## 11(12)-EpETrE

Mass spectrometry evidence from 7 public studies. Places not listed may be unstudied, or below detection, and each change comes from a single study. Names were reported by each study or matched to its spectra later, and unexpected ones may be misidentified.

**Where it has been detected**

- corpus luteum (Bos taurus); 1 study
- blood plasma (Homo sapiens); 1 study
- bronchoalveolar lavage fluid (Macaca mulatta); 1 study
- blood plasma (Macaca mulatta); 1 study
- left lung (Macaca mulatta); 1 study
- right lung (Macaca mulatta); 1 study
- trachea (Macaca mulatta); 1 study
- adipose tissue (Mus musculus); 1 study
- blood plasma (Mus musculus); 1 study
- blood plasma (Ovis aries); 1 study
- colon (Rattus norvegicus); 1 study

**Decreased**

- high-dose TP-252 plus naproxen vs control diet, in tumor-adjacent normal colon of male F344 Pirc rats: 1.9-fold (n=7)